## Rattus norvegicus Kdm4b [histone H3]-trimethyl-L-lysine(9) demethylase

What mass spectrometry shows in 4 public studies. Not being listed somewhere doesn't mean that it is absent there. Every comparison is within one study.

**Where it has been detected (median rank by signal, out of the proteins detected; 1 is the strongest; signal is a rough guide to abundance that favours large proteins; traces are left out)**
  atrial cardiomyocytes	rank 1900 of 4400 (1 study)
  heart primordium	rank 3000 of 7200 (1 study)
  primitive heart tube	rank 3800 of 7100 (1 study)
  INS-1E cells	rank 5500 of 10000 (1 study)

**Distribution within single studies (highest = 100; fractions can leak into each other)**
  fractions of INS-1E cells: nucleus 100, membranes 78, whole 40, cytoplasm 17

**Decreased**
  thapsigargin 200 nM (16 h) vs untreated — rat INS-1E insulinoma cells — 1.6x (n=2)
  thapsigargin 200 nM (24 h) vs untreated — rat INS-1E insulinoma cells — 1.7x (n=2)

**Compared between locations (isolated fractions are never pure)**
  cytoplasm vs total lysate — Rattus norvegicus INS-1E cells — 2.9x lower (n=3)
  membrane fraction vs total lysate — Rattus norvegicus INS-1E cells — 1.6x higher (n=3)
  nucleus vs total lysate — Rattus norvegicus INS-1E cells — 2.4x higher (n=3)